# Os03g0276500 (Os03g0276500 protein), Oryza sativa

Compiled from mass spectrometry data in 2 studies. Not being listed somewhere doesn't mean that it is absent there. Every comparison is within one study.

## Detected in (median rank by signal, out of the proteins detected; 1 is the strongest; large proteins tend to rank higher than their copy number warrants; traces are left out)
- seed [no. 400 of 6000 (1 study)]
- cultured cells [no. 240 of 1900 (1 study)]

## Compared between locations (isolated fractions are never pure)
- Oryza sativa | seed vs leaf | 2.7× lower (n=3)